== RRM domain-containing protein (VIT_03s0063g02610) in Vitis vinifera ==

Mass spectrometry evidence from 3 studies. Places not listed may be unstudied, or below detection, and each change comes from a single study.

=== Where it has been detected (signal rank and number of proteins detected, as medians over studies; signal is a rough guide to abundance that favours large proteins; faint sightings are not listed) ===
leaf petiole (Vitis vinifera with Grapevine red blotch virus)	no. 20 of 4000 (1 study)
leaf petiole	no. 35 of 3900 (1 study)
berry mesocarp	no. 22 of 1400 (1 study)
berry skin	no. 71 of 1000 (1 study)
young leaf (Vitis vinifera with Grapevine red blotch virus)	no. 110 of 2400 (1 study)
young leaf	no. 130 of 2400 (1 study)
berry skin (Vitis vinifera with Vitis berlandieri with Vitis riparia)	no. 86 of 1000 (1 study)
berry skin (Vitis vinifera with Vitis labrusca)	no. 92 of 820 (1 study)
leaf (Vitis vinifera with Grapevine red blotch virus)	no. 300 of 3000 (1 study)
leaf	no. 300 of 2900 (1 study)